**Methyl linolenate**

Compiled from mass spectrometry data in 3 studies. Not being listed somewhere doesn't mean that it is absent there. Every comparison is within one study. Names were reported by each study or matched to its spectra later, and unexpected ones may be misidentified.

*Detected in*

- leaf (Panicum maximum): 1 study
- blood plasma (Rattus norvegicus): 1 study
- anther (Zea mays): 1 study

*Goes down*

- anthers of maize inbred line Zheng58 at pollen maturity, cutin extract; enr1 mutant vs wild type: 29× (n=3)